## Mus musculus D-dopachrome decarboxylase (Ddt) [O35215] (entries 1 to 238 of 476)

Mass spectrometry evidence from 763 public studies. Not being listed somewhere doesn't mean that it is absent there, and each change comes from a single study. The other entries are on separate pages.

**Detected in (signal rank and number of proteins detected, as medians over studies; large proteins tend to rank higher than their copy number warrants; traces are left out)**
* round spermatids  #41 of 6100 (2 studies, 33 to 49)
* gonadal adipose tissue  #140 of 6400 (1 study)
* liver  #120 of 4500 (94 studies, middle half 58 to 330)
* astrocytes  #180 of 6800 (2 studies, 140 to 230)
* subcutaneous white adipose tissue  #230 of 6100 (3 studies, 160 to 290)
* adipose tissue  #250 of 6500 (1 study)
* sperm  #210 of 4200 (3 studies, 43 to 290)
* epididymal white adipose tissue  #280 of 4800 (5 studies, 150 to 1200)
* cancer-associated fibroblasts  #300 of 5500 (1 study)
* cortical thymic epithelial cells  #230 of 2900 (1 study)
* primary hepatocytes  #300 of 4900 (2 studies, 81 to 510)
* brain interstitial fluid  #95 of 510 (1 study)
* testis  #300 of 5200 (9 studies, middle half 120 to 400)
* mini-oocytes  #340 of 6000 (1 study)
* stomach  #390 of 7700 (3 studies, 340 to 1300)
* prostate  #260 of 3100 (2 studies, 250 to 260)
* hepatocytes  #300 of 3900 (5 studies, 22 to 930)
* forearm bone  #390 of 6400 (1 study)
* pelvis  #390 of 6100 (1 study)
* left ventricle  #350 of 4700 (6 studies, 240 to 540)
* MII oocytes  #380 of 5200 (3 studies, 290 to 1200)
* Th2 cells  #440 of 7200 (2 studies, 320 to 560)
* right ventricle  #360 of 4800 (4 studies, 260 to 590)
* splenic red pulp macrophages  #440 of 6400 (1 study)
* Th17 cells  #310 of 3100 (1 study)
* soleus muscle  #320 of 3500 (8 studies, middle half 240 to 690)
* cochlea  #200 of 1300 (1 study)
* neural retina  #450 of 6200 (2 studies, 300 to 600)
* intestine  #510 of 7600 (3 studies, 260 to 620)
* large intestine  #500 of 7300 (1 study)
* marginal zone B cells  #410 of 4900 (1 study)
* splenic marginal zone B cells  #410 of 4900 (1 study)
* femur  #370 of 3700 (2 studies, 360 to 370)
* midbrain  #430 of 5100 (1 study)
* pancreas  #510 of 7000 (3 studies, 400 to 680)
* hypothalamus  #380 of 3900 (7 studies, 140 to 980)
* CD4+ T cells  #520 of 7100 (7 studies, 360 to 3600)
* metaphase II oocytes  #260 of 1600 (1 study)
* brown adipose tissue  #400 of 3800 (12 studies, middle half 290 to 510)
* kidney  #460 of 4800 (28 studies, middle half 250 to 620)
* renal proximal tubule cells  #300 of 2000 (1 study)
* thymus  #600 of 7800 (3 studies, 410 to 720)
* dorsal root ganglion  #660 of 8800 (2 studies, 580 to 740)
* spleen T cells  #410 of 3300 (1 study)
* brain  #510 of 5100 (39 studies, middle half 360 to 890)
* calvarial osteoblasts  #500 of 4800 (1 study)
* retina  #400 of 3100 (15 studies, middle half 310 to 880)
* pancreatic cancer organoids  #520 of 5100 (1 study)
* cortex  #470 of 4200 (3 studies, 330 to 680)
* Hepa 1-6 cells  #570 of 6100 (2 studies, 570 to 580)
* nucleus accumbens  #430 of 3400 (2 studies, 410 to 450)
* 2-cell embryo  #320 of 1800 (2 studies, 270 to 370)
* heart infarct border zone  #410 of 2900 (1 study)
* cerebellum  #440 of 3400 (11 studies, middle half 370 to 550)
* cerebrospinal fluid  #330 of 1800 (3 studies, 180 to 1200)
* jejunum  #540 of 4500 (4 studies, 320 to 730)
* muscle-tendon junction  #460 of 3400 (1 study)
* pancreatic epithelial cells  #580 of 5400 (1 study)
* GT1-7 cells  #490 of 3700 (1 study)
* CGR8 cells  #620 of 6000 (1 study)
* heart  #480 of 3500 (32 studies, middle half 320 to 920)
* pluripotent stem cells  #680 of 7000 (1 study)
* heart left ventricle  #360 of 1900 (6 studies, 240 to 1100)
* 8-cell embryo  #370 of 1900 (4 studies, 250 to 470)
* peritoneal macrophages  #700 of 6800 (1 study)
* gonadal white adipocytes  #740 of 7600 (1 study)
* lung  #650 of 5800 (15 studies, middle half 290 to 1600)
* 4-cell embryo  #360 of 1700 (4 studies, 260 to 450)
* CD8+ T cells  #700 of 6500 (12 studies, middle half 410 to 910)
* neural progenitor cells  #570 of 4300 (2 studies, 200 to 950)
* morula  #430 of 2400 (4 studies, 350 to 760)
* small intestine  #630 of 5200 (1 study)
* aorta  #530 of 3600 (5 studies, 360 to 1200)
* sciatic nerve  #650 of 5500 (6 studies, 320 to 2300)
* activated splenocytes  #630 of 5000 (1 study)
* activated B cells  #800 of 7800 (2 studies, 540 to 1100)
* reprogrammed hepatocytes  #560 of 3800 (1 study)
* spermatocytes  #760 of 7000 (1 study)
* cardiomyocytes  #390 of 1800 (3 studies, 360 to 440)
* retinal progenitor cells  #640 of 4700 (1 study)
* pancreatic cancer cells  #780 of 7100 (1 study)
* frontal cortex  #620 of 4200 (1 study)
* osteoclasts  #550 of 3400 (1 study)
* calvaria  #640 of 4600 (1 study)
* Renca cells  #290 of 920 (1 study)
* iKras PDAC cells  #700 of 5100 (1 study)
* gastrocnemius muscle  #580 of 3400 (5 studies, 340 to 3400)
* brainstem  #700 of 5000 (2 studies, 360 to 1000)
* microglia  #760 of 6000 (7 studies, 580 to 1700)
* paw skin  #840 of 6900 (2 studies, 690 to 1000)
* skeletal muscle  #580 of 3300 (13 studies, middle half 480 to 900)
* muscle stem cells  #780 of 5900 (2 studies, 660 to 900)
* cerebral cortex  #690 of 4500 (13 studies, middle half 640 to 800)
* activated T cells  #490 of 2300 (1 study)
* 1-cell embryo  #460 of 2000 (2 studies, 260 to 660)
* spinal cord  #590 of 3300 (5 studies, 280 to 1100)
* full-grown oocytes  #590 of 3200 (2 studies, 560 to 610)
* γδT17 cells  #810 of 6100 (1 study)
* pancreatic islets  #800 of 5900 (5 studies, 290 to 980)
* hippocampus  #690 of 4300 (38 studies, middle half 560 to 890)
* mast cells  #870 of 6600 (1 study)
* glomeruli  #1100 of 9700 (1 study)
* spleen  #890 of 6600 (11 studies, middle half 470 to 1700)
* embryo  #820 of 5400 (2 studies, 590 to 1100)
* rectus femoris muscle  #600 of 2700 (1 study)
* blastocyst  #750 of 4200 (5 studies, 640 to 860)
* cecum  #760 of 4200 (1 study)
* C2C12 cells  #910 of 6100 (2 studies, 840 to 980)
* gastruloids  #830 of 5000 (1 study)
* kidney cortex  #490 of 1700 (2 studies, 150 to 820)
* lacrimal gland  #450 of 1500 (1 study)
* AML12 cells  #750 of 4100 (3 studies, 670 to 1500)
* AML cells  #900 of 5600 (1 study)
* trachea  #430 of 1300 (1 study)
* suprachiasmatic nucleus  #470 of 1500 (1 study)
* oocytes  #730 of 3600 (3 studies, 480 to 760)
* mammary tumor cells  #650 of 2800 (2 studies, 600 to 700)
* late 1-cell embryo  #900 of 5200 (2 studies, 350 to 1400)
* striatum  #870 of 4900 (8 studies, middle half 680 to 1100)
* neocortex  #900 of 5100 (1 study)
* spermatogonia  #970 of 5900 (2 studies, 640 to 1300)
* pericytes  #890 of 5000 (1 study)
* embryonic stem cells  #890 of 4900 (24 studies, middle half 580 to 1300)
* late 2-cell embryo  #920 of 5200 (2 studies, 270 to 1600)
* thalamus  #1200 of 8800 (1 study)
* saliva  #670 of 2700 (1 study)
* sublingual gland  #800 of 3900 (1 study)
* bone marrow-derived macrophages  #860 of 4300 (8 studies, middle half 780 to 1400)
* aortic root  #650 of 2400 (1 study)
* colon  #840 of 3900 (9 studies, middle half 590 to 1400)
* cortical cultures (Mus musculus with Human alphaherpesvirus 1)  #860 of 4100 (1 study)
* small mesenteric artery  #440 of 1100 (1 study)
* cortical cultures  #700 of 2700 (2 studies, 510 to 890)
* bronchoalveolar lavage fluid  #600 of 1900 (2 studies, 540 to 650)
* subcutaneous adipose tissue  #1100 of 6200 (2 studies, 230 to 2000)
* neural stem cells  #780 of 3100 (3 studies, 760 to 1300)
* intestinal organoids  #950 of 4600 (3 studies, 550 to 1800)
* kidney tubules  #1100 of 6100 (2 studies, 790 to 1400)
* oocytes and preimplantation embryos  #730 of 2600 (1 study)
* monocytic MDSCs  #620 of 1900 (1 study)
* naive CD4+ T cells  #820 of 3100 (3 studies, 610 to 2200)
* RAW264.7 cells  #1100 of 5100 (4 studies, 760 to 1600)
* tibialis anterior muscle  #670 of 2000 (3 studies, 520 to 920)
* intestinal epithelial cells  #1300 of 7300 (1 study)
* Ba/F3 cells  #1100 of 4900 (3 studies, 970 to 1400)
* Neuro-2a cells  #1100 of 5200 (4 studies, 410 to 2400)
* blood plasma  #670 of 1900 (2 studies, 610 to 740)
* germinal vesicle oocytes  #950 of 3800 (2 studies, 330 to 1600)
* thoracic aorta  #1400 of 7900 (1 study)
* rod photoreceptors  #510 of 1100 (1 study)
* tendon  #950 of 3600 (1 study)
* cytotoxic T cells  #1300 of 6600 (5 studies, 1100 to 3800)
* spinal cord stem cell cultures  #1400 of 7700 (1 study)
* IMG microglial cells  #1400 of 7700 (2 studies, 1200 to 1600)
* middle cerebral artery  #530 of 1100 (1 study)
* ovary  #1400 of 6900 (2 studies, 1200 to 1500)
* extensor digitorum longus muscle  #950 of 3400 (2 studies, 940 to 960)
* urine  #410 of 640 (3 studies, 310 to 430)
* MutuDC cells  #1300 of 6400 (1 study)
* T cells  #1200 of 5100 (4 studies, 600 to 3000)
* spleen B cells  #1300 of 5900 (2 studies, 940 to 1600)
* nucleus pulposus  #1100 of 4300 (1 study)
* cultured microglia  #1400 of 7000 (1 study)
* Paneth cells  #1100 of 4600 (1 study)
* Hoxb8-derived macrophages  #1200 of 5100 (2 studies, 910 to 1500)
* bone marrow  #1100 of 4400 (4 studies, 840 to 3000)
* cornea  #500 of 880 (1 study)
* motor cortex  #780 of 2100 (1 study)
* colonic mucus  #670 of 1500 (1 study)
* bone marrow pro/pre-B cells  #1100 of 4200 (1 study)
* corpus callosum  #1200 of 5100 (2 studies, 710 to 1700)
* visceral adipose tissue  #1400 of 6300 (2 studies, 240 to 2500)
* BV-2 cells  #1300 of 6000 (5 studies, 1100 to 3200)
* pancreatic ductal adenocarcinoma xenograft (Homo sapiens with Mus musculus)  #920 of 2800 (1 study)
* cortico-hippocampal neurons  #1100 of 3800 (1 study)
* embryonic fibroblasts  #1400 of 6400 (21 studies, middle half 1000 to 2000)
* C2C12 myotubes  #1100 of 3800 (3 studies, 340 to 1100)
* bone marrow inflammatory monocytes  #1500 of 6700 (1 study)
* lens fiber cells  #860 of 2300 (1 study)
* hematopoietic progenitor cells  #1500 of 6600 (1 study)
* lymph node T cells  #1500 of 7000 (1 study)
* submandibular gland  #1100 of 3900 (1 study)
* diaphragm  #1400 of 6100 (1 study)
* bone marrow-derived dendritic cells  #990 of 2900 (2 studies, 510 to 1500)
* C2C12 myoblasts  #770 of 1700 (1 study)
* colon tuft cells  #540 of 830 (1 study)
* cone photoreceptors  #630 of 1100 (1 study)
* right atrium  #1400 of 5500 (2 studies, 390 to 2400)
* MIN6 cells  #1400 of 5600 (2 studies, 1100 to 1800)
* Paneth cells (Mus musculus with Salmonella enterica)  #1300 of 4600 (1 study)
* left atrium  #1400 of 5300 (2 studies, 370 to 2400)
* hepatoma cells  #1800 of 8600 (1 study)
* alveolar type 2 cells  #1200 of 3700 (1 study)
* cornea (Mus musculus with Homo sapiens)  #560 of 830 (1 study)
* T-cell blasts  #1200 of 4100 (1 study)
* Y1 cells  #1100 of 3400 (1 study)
* Hoxb8-FL cells  #1000 of 2600 (1 study)
* 3T3-L1 adipocytes  #1100 of 3000 (1 study)
* muscle  #1200 of 3500 (1 study)
* Purkinje cells  #1000 of 2600 (1 study)
* brain endothelial cells  #1200 of 3700 (6 studies, 330 to 1900)
* spinal cord neural stem cells  #1500 of 5400 (1 study)
* head  #1600 of 5800 (1 study)
* liver-recruited macrophages  #1400 of 4600 (1 study)
* quadriceps muscle  #1100 of 2600 (2 studies, 910 to 1200)
* primary neurons  #2000 of 9200 (1 study)
* olfactory bulb  #1200 of 3200 (2 studies, 740 to 1700)
* cecal contents (microbial community with Mus musculus)  #910 of 1800 (1 study)
* colon secretory progenitor cells  #730 of 1100 (1 study)
* lung tumor  #1500 of 5000 (2 studies, 980 to 2100)
* immortalized bone marrow-derived macrophages  #1500 of 4400 (5 studies, 810 to 2200)
* glomerulus  #1400 of 4200 (5 studies, 86 to 2400)
* prefrontal cortex  #1700 of 5600 (4 studies, 1400 to 3300)
* flexor digitorum brevis muscle  #910 of 1700 (1 study)
* preosteoclasts  #1700 of 5600 (1 study)
* circle of Willis  #1400 of 4000 (1 study)
* alveolar macrophages  #1400 of 4000 (1 study)
* TtT/GF cells  #1000 of 2000 (1 study)
* leukemia stem cells  #1800 of 6100 (2 studies, 1400 to 2100)
* J774A.1 cells  #1800 of 5900 (1 study)
* colon crypt stem cells  #920 of 1600 (1 study)
* skin  #1200 of 2600 (3 studies, 410 to 1200)
* activated CD4+ T cells  #1600 of 4600 (2 studies, 1500 to 1600)
* bEnd.3 cells  #1700 of 5300 (2 studies, 730 to 2700)
* back skin  #1400 of 3600 (1 study)
* BMA3.1A7 cells  #1700 of 5500 (1 study)
* intestinal crypts  #1500 of 4100 (1 study)
* hippocampal slice culture  #1000 of 1800 (1 study)
* preCFU-E bone marrow progenitors  #1600 of 4400 (1 study)
* lineage-negative bone marrow cells  #1500 of 4000 (1 study)
* hippocampal graft (Homo sapiens with Mus musculus)  #2100 of 7600 (1 study)
* LM3 cells  #1800 of 5800 (1 study)
* synovial fluid  #1100 of 2000 (1 study)
* peripheral nerve  #1300 of 2900 (1 study)
* kidney abscess (Mus musculus with Staphylococcus aureus)  #1100 of 2100 (1 study)
* colon absorptive progenitor cells  #1000 of 1600 (1 study)
* pancreatic beta cells  #1300 of 2700 (2 studies, 180 to 2400)
* skeletal muscle fibers  #1100 of 1800 (1 study)